Title: DYSF (Uncharacterized protein), Gallus gallus

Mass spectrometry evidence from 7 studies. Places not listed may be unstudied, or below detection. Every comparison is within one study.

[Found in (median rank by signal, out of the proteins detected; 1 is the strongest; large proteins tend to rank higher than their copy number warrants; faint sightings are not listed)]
  breast muscle — rank 280 of 840 (2 studies, 250 to 320)
  bursa of Fabricius (Gallus gallus with Reticuloendotheliosis virus) — rank 2000 of 5600 (1 study)
  liver — rank 3600 of 5300 (1 study)
  chondrogenic micromass culture — rank 3800 of 5900 (1 study)

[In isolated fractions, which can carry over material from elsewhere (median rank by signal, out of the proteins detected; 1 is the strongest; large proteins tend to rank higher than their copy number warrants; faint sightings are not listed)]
  pectoralis major muscle, sarcoplasmic reticulum — rank 30 of 1700 (1 study)

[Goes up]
  day 15 vs day 1 of chondrogenic culture, in chondrogenic micromass cultures from chicken embryonic limb bud chondroprogenitor cells: 1.6x (n=3)

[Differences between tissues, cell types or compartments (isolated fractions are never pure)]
  migrasomes (collagen) vs cell body, in Gallus gallus embryo cells: 3.2x higher (n=3)